Hint2 Adenosine 5'-monophosphoramidase HINT2 in Mus musculus (entries 1 to 198 of 397)

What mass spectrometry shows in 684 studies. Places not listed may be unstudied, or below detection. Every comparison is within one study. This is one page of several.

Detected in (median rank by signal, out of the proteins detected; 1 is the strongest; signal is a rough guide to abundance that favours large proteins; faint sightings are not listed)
- intestinal crypts; no. 210 of 4100 (1 study)
- primary hepatocytes; no. 310 of 4900 (2 studies, 270 to 340)
- hepatocytes; no. 310 of 3900 (5 studies, 140 to 760)
- heart infarct border zone; no. 290 of 2900 (1 study)
- renal proximal tubule cells; no. 250 of 2000 (1 study)
- adipose tissue; no. 440 of 6500 (1 study)
- brain endothelial cells; no. 370 of 4300 (5 studies, 280 to 1300)
- right ventricle; no. 410 of 4800 (4 studies, 310 to 510)
- gonadal adipose tissue; no. 530 of 6400 (1 study)
- left ventricle; no. 470 of 4700 (6 studies, 330 to 860)
- γδT17 cells; no. 550 of 6100 (1 study)
- heart; no. 420 of 3400 (35 studies, middle half 300 to 530)
- soleus muscle; no. 460 of 3500 (8 studies, middle half 420 to 660)
- intestinal epithelial cells; no. 660 of 7300 (1 study)
- brown adipose tissue; no. 490 of 3800 (12 studies, middle half 370 to 710)
- glomerulus; no. 530 of 4200 (5 studies, 470 to 1000)
- liver; no. 560 of 4500 (95 studies, middle half 360 to 880)
- heart left ventricle; no. 420 of 2500 (8 studies, middle half 360 to 830)
- subcutaneous white adipose tissue; no. 670 of 6100 (3 studies, 660 to 740)
- liver-recruited macrophages; no. 600 of 4600 (1 study)
- kidney; no. 620 of 4800 (28 studies, middle half 360 to 840)
- gonadal white adipocytes; no. 800 of 7600 (1 study)
- cardiomyocytes; no. 370 of 1600 (4 studies, 230 to 760)
- dentate gyrus; no. 580 of 3800 (2 studies, 450 to 710)
- skeletal muscle fibers; no. 410 of 1800 (1 study)
- proximal colon; no. 740 of 5900 (1 study)
- large intestine; no. 830 of 7300 (1 study)
- stomach; no. 860 of 7700 (3 studies, 710 to 1900)
- kidney tubules; no. 780 of 6100 (2 studies, 130 to 1400)
- distal colon; no. 800 of 6000 (1 study)
- astrocytes; no. 920 of 6800 (2 studies, 920 to 930)
- right atrium; no. 830 of 5500 (2 studies, 370 to 1300)
- triceps brachii muscle; no. 500 of 2000 (1 study)
- pancreas; no. 970 of 7000 (3 studies, 630 to 1800)
- pancreatic islets; no. 1000 of 7200 (4 studies, 830 to 5600)
- GT1-7 cells; no. 760 of 3700 (1 study)
- Purkinje cells; no. 640 of 2600 (1 study)
- type II pneumocytes; no. 500 of 1600 (1 study)
- colon enterocytes; no. 490 of 1500 (1 study)
- frontal cortex; no. 690 of 2800 (2 studies, 530 to 850)
- gastrocnemius muscle; no. 760 of 3400 (5 studies, 630 to 1100)
- rectus femoris muscle; no. 700 of 2700 (1 study)
- epididymal white adipose tissue; no. 960 of 4800 (5 studies, 470 to 2300)
- left atrium; no. 1000 of 5300 (2 studies, 370 to 1700)
- forebrain; no. 960 of 4700 (2 studies, 880 to 1000)
- visceral adipose tissue; no. 1100 of 6300 (2 studies, 1100 to 1200)
- glomeruli; no. 1400 of 9700 (1 study)
- intestine; no. 1300 of 7600 (3 studies, 770 to 1600)
- Y1 cells; no. 860 of 3400 (1 study)
- small intestine epithelium; no. 980 of 4200 (2 studies, 860 to 1100)
- colon absorptive progenitor cells; no. 610 of 1600 (1 study)
- Hepa 1-6 cells; no. 1200 of 6100 (2 studies, 590 to 1800)
- subcutaneous adipose tissue; no. 1200 of 6200 (2 studies)
- spinal cord; no. 890 of 3400 (4 studies, 700 to 2000)
- colon crypt stem cells; no. 620 of 1600 (1 study)
- splenic red pulp macrophages; no. 1200 of 6400 (1 study)
- circle of Willis; no. 980 of 4000 (1 study)
- kidney cortex; no. 650 of 1700 (2 studies, 270 to 1000)
- hippocampal CA pyramidal cell layer; no. 960 of 3800 (1 study)
- ileum; no. 1200 of 6100 (1 study)
- lung; no. 1200 of 5700 (19 studies, middle half 970 to 2100)
- hematopoietic progenitor cells; no. 1300 of 6600 (1 study)
- marginal zone B cells; no. 1200 of 4900 (1 study)
- splenic marginal zone B cells; no. 1200 of 4900 (1 study)
- C2C12 myotubes; no. 1000 of 3700 (4 studies, 370 to 2500)
- colon epithelium (Mus musculus with Citrobacter rodentium); no. 1400 of 6300 (1 study)
- peritoneal macrophages; no. 1400 of 6800 (1 study)
- cerebellum; no. 1000 of 3600 (9 studies, middle half 770 to 1300)
- alveolar macrophages; no. 1100 of 4000 (1 study)
- aorta; no. 1000 of 3600 (5 studies, 820 to 2800)
- cecum; no. 1100 of 4200 (1 study)
- oocytes and preimplantation embryos; no. 890 of 2600 (1 study)
- colon secretory progenitor cells; no. 590 of 1100 (1 study)
- reprogrammed hepatocytes; no. 1100 of 3800 (1 study)
- nucleus accumbens; no. 1300 of 5400 (1 study)
- colon tuft cells; no. 510 of 830 (1 study)
- hypothalamus; no. 1100 of 3600 (8 studies, middle half 940 to 1200)
- gastric epithelial cells; no. 1200 of 4400 (1 study)
- muscle-tendon junction; no. 1000 of 3400 (1 study)
- tendon; no. 1100 of 3600 (1 study)
- suprachiasmatic nucleus; no. 700 of 1500 (1 study)
- MIN6 cells; no. 1700 of 8300 (1 study)
- ventral tegmental area; no. 1000 of 3200 (1 study)
- skeletal muscle; no. 1100 of 3700 (12 studies, middle half 880 to 1300)
- olfactory bulb; no. 1100 of 3200 (2 studies, 730 to 1400)
- gonadal white adipose tissue; no. 610 of 1000 (1 study)
- quadriceps muscle; no. 1100 of 3100 (3 studies, 880 to 1200)
- bone marrow-derived macrophages (Mus musculus with Mycobacterium avium); no. 900 of 2100 (1 study)
- microglia; no. 1500 of 6100 (8 studies, middle half 930 to 2400)
- dentate gyrus granule cell layer; no. 1200 of 3700 (1 study)
- colon; no. 1200 of 3900 (9 studies, middle half 1200 to 1500)
- cerebral cortex; no. 1600 of 6300 (11 studies, middle half 1200 to 1900)
- extensor digitorum longus muscle; no. 1200 of 3400 (2 studies, 860 to 1500)
- flexor digitorum brevis muscle; no. 820 of 1700 (1 study)
- pancreatic beta cells; no. 1100 of 2700 (2 studies, 170 to 1900)
- retina; no. 1400 of 4400 (13 studies, middle half 1100 to 1900)
- midbrain; no. 1500 of 5100 (1 study)
- hippocampal neurons; no. 1800 of 7300 (2 studies, 1300 to 2300)
- C2C12 myoblasts; no. 860 of 1700 (1 study)
- jejunum; no. 1700 of 6700 (2 studies, 1400 to 2000)
- intestinal organoids; no. 1400 of 4600 (3 studies, 930 to 1500)
- pancreatic cancer cells; no. 1800 of 7100 (1 study)
- cortex; no. 1200 of 3400 (4 studies, 750 to 2000)
- BMA3.1A7 cells; no. 1600 of 5500 (1 study)
- kidney glomerulus; no. 2000 of 8800 (1 study)
- cortical neurons; no. 1700 of 5800 (6 studies, 1300 to 4500)
- cortical cultures; no. 1400 of 4200 (1 study)
- small intestine; no. 1700 of 6000 (2 studies, 860 to 2600)
- sperm; no. 1400 of 4200 (3 studies, 590 to 2200)
- brain; no. 1600 of 5200 (40 studies, middle half 1300 to 2100)
- hippocampus; no. 1500 of 4300 (36 studies, middle half 1200 to 1700)
- sciatic nerve; no. 1800 of 6700 (4 studies, 1200 to 2600)
- neural retina; no. 1800 of 6200 (2 studies, 1600 to 2000)
- Paneth cells; no. 1500 of 4600 (1 study)
- Paneth cells (Mus musculus with Salmonella enterica); no. 1600 of 4600 (1 study)
- spermatocytes; no. 1900 of 7000 (1 study)
- cerebral microvessels; no. 1100 of 2300 (1 study)
- mIMCD-3 cells; no. 1700 of 5100 (2 studies, 1300 to 2000)
- striatum; no. 1700 of 5100 (7 studies, 1100 to 3100)
- dorsal root ganglion; no. 2200 of 8800 (2 studies, 1800 to 2700)
- submandibular gland; no. 1500 of 3900 (1 study)
- blastocyst; no. 1600 of 4400 (3 studies, 180 to 1700)
- prostate; no. 1300 of 3100 (2 studies, 920 to 1700)
- podocytes; no. 1400 of 3500 (1 study)
- muscle; no. 1400 of 3500 (2 studies)
- sublingual gland; no. 1500 of 3900 (1 study)
- primary myoblasts; no. 1700 of 5000 (2 studies, 1500 to 2000)
- diaphragm; no. 1900 of 6100 (1 study)
- tibialis anterior muscle; no. 1100 of 2000 (3 studies, 860 to 2000)
- Ba/F3 cells; no. 1800 of 5300 (2 studies)
- ovary; no. 2100 of 6900 (2 studies, 1900 to 2200)
- testis; no. 2100 of 6600 (6 studies, 910 to 4100)
- lung tumor; no. 1800 of 5000 (2 studies, 1700 to 1900)
- bone marrow-derived dendritic cells (Mus musculus with Murine coronavirus); no. 1300 of 2600 (1 study)
- macrophages; no. 1900 of 5500 (2 studies, 1400 to 2400)
- bEnd.3 cells; no. 1900 of 5300 (2 studies, 1500 to 2300)
- cardiac outflow tract; no. 2100 of 6200 (1 study)
- LSK hematopoietic stem and progenitor cells; no. 1000 of 1500 (1 study)
- embryonic cerebral cortex; no. 2100 of 6200 (2 studies, 1900 to 2300)
- kidney medullary cells; no. 1700 of 4200 (1 study)
- Hoxb8-derived macrophages; no. 1900 of 5100 (2 studies, 1700 to 2100)
- cortical cultures (Mus musculus with Human alphaherpesvirus 1); no. 1800 of 4100 (1 study)
- colon epithelial cells; no. 1900 of 4700 (5 studies, 640 to 3400)
- pancreatic epithelial cells; no. 2000 of 5400 (1 study)
- corpus callosum; no. 2000 of 5100 (2 studies, 1600 to 2300)
- bone marrow-derived macrophages; no. 2000 of 5100 (9 studies, middle half 1400 to 2200)
- back skin; no. 1700 of 3600 (1 study)
- bone marrow-derived dendritic cells; no. 1500 of 2900 (2 studies, 1200 to 1800)
- thymus; no. 2500 of 7900 (2 studies)
- J774A.1 cells; no. 2200 of 5900 (1 study)
- 3T3-L1 adipocytes; no. 1600 of 3000 (1 study)
- motor cortex; no. 1300 of 2100 (1 study)
- neuroblastoma tumor; no. 2600 of 8200 (2 studies, 1300 to 3900)
- alveolar type 2 cells; no. 1800 of 3700 (1 study)
- osteoclasts; no. 1700 of 3400 (1 study)
- spleen; no. 2600 of 7800 (8 studies, middle half 2100 to 3100)
- RAW264.7 cells; no. 2000 of 4900 (3 studies, 1200 to 2100)
- MEF cells; no. 2100 of 5100 (1 study)
- immortalized bone marrow-derived macrophages; no. 2000 of 4300 (4 studies, 1100 to 2900)
- AML cells; no. 2200 of 5600 (1 study)
- round spermatids; no. 2300 of 6100 (2 studies, 1800 to 2800)
- LM3 cells; no. 2300 of 5800 (1 study)
- bone marrow; no. 2600 of 7600 (2 studies, 2300 to 3000)
- small cell lung cancer cells; no. 2300 of 5700 (1 study)
- thalamus; no. 2800 of 8800 (1 study)
- forepaw; no. 1800 of 3500 (1 study)
- abscess interface (Mus musculus with Staphylococcus aureus); no. 1400 of 2200 (1 study)
- pulmonary artery smooth muscle cells; no. 1500 of 2200 (1 study)
- cortico-hippocampal neurons; no. 1900 of 3800 (1 study)
- calvarial osteoblasts; no. 2200 of 4800 (1 study)
- neural stem cells; no. 2000 of 4000 (3 studies, 1700 to 3100)
- MutuDC cells; no. 2500 of 6400 (1 study)
- Hoxb8 progenitor cells; no. 2200 of 4800 (1 study)
- full-grown oocytes; no. 1900 of 3400 (1 study)
- late 2-cell embryo; no. 2400 of 5200 (2 studies, 1500 to 3300)
- gastruloids; no. 2400 of 5000 (1 study)
- NCU10K cells; no. 2000 of 3600 (1 study)
- embryonic stem cells; no. 2400 of 5000 (19 studies, middle half 2000 to 2900)
- glomerular endothelial cells; no. 2100 of 4000 (1 study)
- granulosa cells; no. 1900 of 3200 (1 study)
- preosteoclasts; no. 2500 of 5600 (1 study)
- calvaria; no. 2300 of 4600 (1 study)
- prefrontal cortex; no. 2600 of 5600 (4 studies, 2400 to 3000)
- Neuro-2a cells; no. 2500 of 5200 (4 studies, 860 to 4100)
- spermatogonia; no. 2700 of 5900 (2 studies, 2100 to 3300)
- hippocampal graft (Homo sapiens with Mus musculus); no. 3100 of 7600 (1 study)
- bone marrow inflammatory monocytes; no. 2900 of 6700 (1 study)
- mesangial cells; no. 2100 of 3500 (1 study)
- pancreatic cancer organoids; no. 2500 of 5100 (1 study)
- T cells; no. 2700 of 5700 (2 studies, 2300 to 3100)
- B cells; no. 2800 of 6000 (3 studies, 1400 to 3800)
- B16-F10 cells; no. 3100 of 7400 (1 study)
- inhibitory forebrain neurons; no. 2200 of 3800 (1 study)
- CD4+ T cells; no. 3000 of 7100 (7 studies, 1800 to 4600)
- liver sinusoidal endothelial cells; no. 2900 of 6500 (1 study)
- MII oocytes; no. 2600 of 5200 (2 studies, 1700 to 3600)
- NIH-3T3 cells; no. 2500 of 4900 (5 studies, 1000 to 4400)
- cancer-associated fibroblasts; no. 2700 of 5500 (1 study)